C4B63_48g23 (nicotinate phosphoribosyltransferase) in Trypanosoma cruzi

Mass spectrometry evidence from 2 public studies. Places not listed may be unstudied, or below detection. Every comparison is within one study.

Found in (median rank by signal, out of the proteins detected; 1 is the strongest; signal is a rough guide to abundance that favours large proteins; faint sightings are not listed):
• cultured cells (Trypanosoma cruzi with Rattus norvegicus) [#1700 of 3100 (1 study)]
• trypomastigotes [#1600 of 2300 (1 study)]
• cultured cells [#2000 of 3200 (1 study)]

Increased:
• amastigotes vs epimastigotes — Trypanosoma cruzi Sylvio X10 amastigotes purified from infected H9-C2 cardiomyocyte cultures vs Trypanosoma cruzi Sylvio X10 epimastigotes from axenic culture — 1.6x (n=4)
• cell-derived trypomastigotes vs epimastigotes — Trypanosoma cruzi Sylvio X10 cell culture-derived trypomastigotes from infected H9-C2 cardiomyocyte cultures vs Trypanosoma cruzi Sylvio X10 epimastigotes from axenic culture — 2x (n=4)